**Serum metabolites in male mice after one week of sulfur amino acid restriction (HILIC positive mode)**

Sulfur amino acid restriction (SAAR) lowers dietary methionine and removes cysteine, a regimen linked to leaner bodies, better insulin sensitivity and longer lifespan in rodents. Young male mice ate either a SAAR diet or a matched control diet for one week before serum was collected. The mice were tamoxifen-treated littermates without the Cre driver. Polar metabolites were measured by HILIC LC-MS in positive mode.

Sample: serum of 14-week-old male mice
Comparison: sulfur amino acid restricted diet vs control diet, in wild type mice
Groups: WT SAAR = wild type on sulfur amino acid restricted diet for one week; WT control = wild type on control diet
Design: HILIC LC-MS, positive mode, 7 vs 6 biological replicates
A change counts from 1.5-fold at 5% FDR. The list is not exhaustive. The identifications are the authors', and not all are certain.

Of 192 compounds compared, 4 were higher and none lower in “WT SAAR” than in “WT control”.

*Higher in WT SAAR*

| compound | fold change |
| --- | --- |
| Ophthalmic acid | 7.5× |
| Methylimidazoleacetic acid | 2× |
| Thymine | 1.6× |
| Thymidine | 1.5× |

Ophthalmic acid shows by far the largest rise. It is made by the glutathione-synthesis enzymes when cysteine is scarce, and it is a known marker of glutathione depletion. Its increase therefore fits a diet lacking cysteine.